Title: ARL8A – ADP-ribosylation factor-like protein 8A in Gallus gallus [Q5ZKQ8]

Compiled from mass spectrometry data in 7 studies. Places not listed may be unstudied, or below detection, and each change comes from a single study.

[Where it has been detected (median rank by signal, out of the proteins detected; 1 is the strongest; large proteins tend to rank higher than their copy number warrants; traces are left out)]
- brain [rank 330 of 6300 (1 study)]
- midbrain [rank 1600 of 5800 (1 study)]
- egg tooth [rank 820 of 1400 (1 study)]
- DT40 cells [rank 2300 of 5100 (2 studies, 2000 to 2600)]
- DF-1 cells (Gallus gallus with Infectious bursal disease virus) [rank 1800 of 2900 (1 study)]
- DF-1 cells [rank 1900 of 2800 (1 study)]
- bursa of Fabricius (Gallus gallus with Reticuloendotheliosis virus) [rank 3200 of 5600 (1 study)]